NAA16 TPR_REGION domain-containing protein in Gallus gallus

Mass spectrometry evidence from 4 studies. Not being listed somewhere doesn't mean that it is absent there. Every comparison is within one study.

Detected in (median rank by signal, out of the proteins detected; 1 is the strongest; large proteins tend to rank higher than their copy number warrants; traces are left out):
embryonic fibroblasts — #1000 of 2300 (1 study)
chondrogenic micromass culture — #1900 of 5900 (1 study)
DT40 cells — #1800 of 4100 (1 study)
brain — #2300 of 6300 (1 study)

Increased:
day 15 vs day 1 of chondrogenic culture — chondrogenic micromass cultures from chicken embryonic limb bud chondroprogenitor cells — 2.2-fold (n=3)
day 6 vs day 1 of chondrogenic culture — chondrogenic micromass cultures from chicken embryonic limb bud chondroprogenitor cells — 1.8-fold (n=3)